Pseudomonas putida PP_1518 – DUF4197 domain-containing protein

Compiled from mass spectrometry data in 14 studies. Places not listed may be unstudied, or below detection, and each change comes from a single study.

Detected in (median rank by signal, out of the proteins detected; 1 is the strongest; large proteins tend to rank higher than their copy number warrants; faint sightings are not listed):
* cultured cells; rank 810 of 2000 (14 studies, middle half 710 to 1000)

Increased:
* Pseudomonas putida KT2440 isoprenol-producing CRISPRi strains; CRISPRi of PP_0813, PP_0814, PP_1769 vs control strain: 1.5× (n=3)
* Pseudomonas putida KT2440 cells in early exponential growth; 30 mM NaF vs no NaF in PP_3125 deletion: 1.7× (n=3)
* Pseudomonas putida KT2440 cells in early exponential growth; 0.2 mM NaF vs no NaF in crcB deletion: 1.5× (n=3)

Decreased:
* engineered Pseudomonas putida KT2440 strain grown in M9 minimal medium; p-coumarate added to D-alanine and L-malate vs D-alanine and L-malate alone: 2.9× (n=3)
* Pseudomonas putida KT2440 cells; 50 uM PQQ vs DMSO, start-phase culture: 1.8× (n=4)